## GMPPB – GDP-mannose pyrophosphorylase B in Chlorocebus sabaeus

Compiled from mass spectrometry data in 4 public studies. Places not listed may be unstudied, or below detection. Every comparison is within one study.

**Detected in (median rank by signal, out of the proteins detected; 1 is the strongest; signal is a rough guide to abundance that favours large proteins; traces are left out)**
* COS-7 cells; no. 2400 of 7900 (1 study)
* Vero E6 cells (Chlorocebus sabaeus with Severe acute respiratory syndrome coronavirus 2); no. 2000 of 4400 (3 studies, 1000 to 3200)
* Vero E6 cells; no. 3100 of 6100 (1 study)